**NADPH-dependent 7-cyano-7-deazaguanine reductase (queF), Zymomonas mobilis**

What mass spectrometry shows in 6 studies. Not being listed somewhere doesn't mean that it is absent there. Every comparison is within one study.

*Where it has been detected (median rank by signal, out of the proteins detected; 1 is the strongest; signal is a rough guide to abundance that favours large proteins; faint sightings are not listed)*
cultured cells; no. 820 of 1500 (6 studies, 710 to 1100)

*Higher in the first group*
cell pellets of Zymomonas mobilis ZM4 expressing Caulobacter crescentus glycosyl hydrolase GH3 | cellobiose-adapted growth vs glucose growth | 1.6-fold (n=3)
Zymomonas mobilis ZM4 cultures grown anaerobically | 25% hydrolysate vs minimal medium | 2-fold (n=3)
Zymomonas mobilis ZM4 cultures grown anaerobically | 50% hydrolysate vs minimal medium | 2.2-fold (n=3)
Zymomonas mobilis ZM4 cultures grown anaerobically | 100% hydrolysate vs minimal medium | 2.2-fold (n=3)